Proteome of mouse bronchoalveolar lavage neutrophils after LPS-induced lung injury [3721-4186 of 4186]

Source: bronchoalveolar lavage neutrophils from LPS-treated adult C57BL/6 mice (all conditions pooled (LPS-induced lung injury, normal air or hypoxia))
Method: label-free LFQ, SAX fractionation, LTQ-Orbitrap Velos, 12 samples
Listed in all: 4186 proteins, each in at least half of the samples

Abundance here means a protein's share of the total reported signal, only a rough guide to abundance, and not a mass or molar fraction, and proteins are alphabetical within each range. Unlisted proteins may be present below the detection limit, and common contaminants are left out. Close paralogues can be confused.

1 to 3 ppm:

Aamp
Abcc4
Abhd10
Abhd14b
Afg3l2
Agap1
Agfg1
Ago1
Aldh6a1
Alkbh5
Amfr
Anapc5
Angel2
Ankrd27
Ap4m1
Apobec3
Arhgap31
Armc1
Asf1a
Asph
Atp2b4
Atp9b
B3galt6
B3GNT2
Baz2a
Bcap29
Bhlhe40
Bltp1
Bmp2k
Brat1
Brd1
Brd9
Brwd3
C1galt1
C6
C7
Cab39l
Camk2d
Cant1
Capn7
Casp9
Cbll1
Ccnt1
Ccny
Cd200r1/Cd200r5
Cd55
Cd74
Cdkn2d
Cenpa
Cep120
Cfb
Cfl2
Chit1
Chmp7
Chst11
Chuk
Ciao2a
Cip2a
Cirbp
Clec6a
Clip2
Clk3
Clk4
Clp1
Clu
Cmah
Cnbp
Cnot2
Cnpy4
Comtd1
Coro2a
Cox15
Cptp
Cracr2a
Crbn
Crebbp
Cryzl2
Csf3r
Cst7
Csta2
Ctse
Ctsl
Dach1/Dach2
Dbt
Dcun1d3
Ddhd2
Ddx20
Def8
Dennd11
Dennd4c
Dhcr7
Dhrs7b
Dnmbp
Dnttip1
Dock1
Dok1
Dpagt1
Dph5
Dpp4
Dstyk
Dusp16
E2f4
Ebna1bp2
Eef2k
Eepd1
Egfr
Eif1ad
Eif2ak3
Ell
Enpp4
Epb42
Ercc6l
Eri3
Exog
F8a1
Faim
Fam162a
Fam177a1
Fam20b
Fam3c
Fbxl8
Fbxo6
Fchsd1
Fer
Ferry3
Fig4
Flvcr1
Fundc2
G6pc3
Gaa
Gatad2a
Gemin2
Gemin4
Gemin5
Gfm1
Ghitm
Gid8
Gipc1
Gle1
Glipr1
Gna11
Gnpda2
Golm1
Gpld1
Gpr107
Gprc5a
Gss
Gstk1
Gstm5
Gtf2e1
Gtf3c2
Gtpbp4
Gzmb
Hacd4
Hacl1
Hdac6
Heatr6
Herc1
Herc2
Hps3
Hspbap1
Ighg1
Ilvbl
Ing1
Ing3
Ints11
Ints15
Ints5
Ints9
Isoc2a
Itga5
Itgb1bp1
Jmjd6
Kat8
Kbtbd2
Kdm5a
Kif13a
Kif3b
Klhl2
Klhl9
Kmt2d
Ktn1
Larp1
Leo1
Lin9
Lpp
Lrpprc
LRWD1
Lsm1
Lsm6
Macrod1
Maea
Maip1
Man1b1
Mblac1
Mbnl1/Mbnl2/Mbnl3
Mecr
Med17
Mepce
Mettl1
Mgat1
Mgat5
Mideas
Mier3
Mllt1
Mndal
Mon1b
Mreg
Mrpl46
Msi2
Msl1
Mta3
Mtmr14
Naa20
Nat10
Nat9
Ncam1
Ndufb10
Nek6
Nelfa
Neurl3
Nfatc2ip
Nfe2l2
Nfkbib
Nfkbid
Niban2
Nkiras2
Nlrc4
Nlrp12
Nmt2
Nop10
Nudt14
Oard1
Oas2
Orai1
P01647 (Ig kappa chain V-V region HP 124E1)
P2rx4
Pacs2
Pan2
Parl
Pcf11
Pdcd4
Pdcd5
Pdhx
Pecr
Pelo
Pelp1
Pex3
Pgm2l1
Phf14
Phf3
Pias1
Pitpnc1
Pld3
Plekhm1
Plod1
Plod3
Pmvk
Pofut2
Polr2i
Ppfia1
Ppp4r3b
Prkci
Pus10
Qpctl
Rab29
Rabgap1
Ralgapa2
Rap2a
Rasal3
Rb1cc1
Rbm6
Rbp4
Recql
Retreg1
Rfk
Rgs3
Rhot1
Rplp1
Rprd1a
Rps6kb1
Rtf2
Rufy3
Rxrb
Sap30
Sbno2
Scaf1
Scrib
Scrn3
Selenoi
Senp7
Sepsecs
Serinc3
Setd3
Setd7
Sf3b5
Sftpb
Sh2b2
Sh3bgrl
Sharpin
Sike1
Skic2
Slc12a9
Slc25a22
Slu7
Smad3
Smc6
Smg7
Snx3
Sos1
Srgn
Ssh2
St3gal5
Stambpl1
Stat5a
Stk3
Strada
Synj2bp
Tacc1
Tada1
Taf15
Taf2
Taf5
Taf8
Tamm41
Tbc1d10a
Tbca
Tbck
Tecpr1
Tesk2
Tfam
Tgfbrap1
Tgif2/Tgif1
Tiam2
Tlr6/Tlr1
Tmc6
Tmem168
Tmem41b
Tmppe
Tpcn2
Tppp3
Tprkb
Tradd
Trappc2
Trmt5
Trpm2
Tsc2
Ttc39b
Ttc7a
Ttpal
Tut1
Tut4
Tyms
Unc119b
Use1
Vnn1
Washc3
Wbp4
Wdr41
Wdr55
Wdtc1
Wipf1
Wipi1
Xiap
Xrcc5
Xylt1
Yju2
Yme1l1
Yrdc
Zbtb7a
Zdhhc20
Znf131
Znf592
Zswim8

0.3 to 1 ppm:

Agpat5
Ap1g2
Brd8
Bst2
Cask
Cd244
Cdc27
Cdk5rap3
Chtf18
Csnk1g3/Csnk1g2
Dcakd
Dtnb
E9QAG3
Eif2b2
Enpep
Eya3
Ezh2
Fabp1
Fem1c
Gemin6
Gfod1
Gimap7
Haus1
Haus7
Jak2
Jup
Katnb1
Kctd10
Krt19
Kyat3
Larp4b
Leprotl1
Lgmn
Lonp2
Madd
Matk
Mctp1
Mettl3
Mospd3
Mrpl40
Mrps26
Mrps27
Mrrf
Mtx2
Nadsyn1
Ndufs8
Nfkbie
Nudt7
Nup50
Nup58
Nxt1/Nxt2
Orc4
Otud7b
Phf2
Phf20l1
Phospho2
Pigr
Poglut1
Poglut2
Poldip3
Psmf1
Qtrt2
Rbm42
Rbms1/Rbms3
Rc3h1
Rictor
Rras
S100a1
Serpina3m
Sgf29
Ski
Slc25a45
Slc25a51
Slc37a4
Spast
Stx17
Stx3
Tbrg4
Tec
Terf1
Tgoln1/Tgoln2
Tmem260
Tomm22
Ttyh3
Ulk3
Usp33
Vmp1
Wdr6
Xpnpep3
Zbtb7b
Znf276
Znf687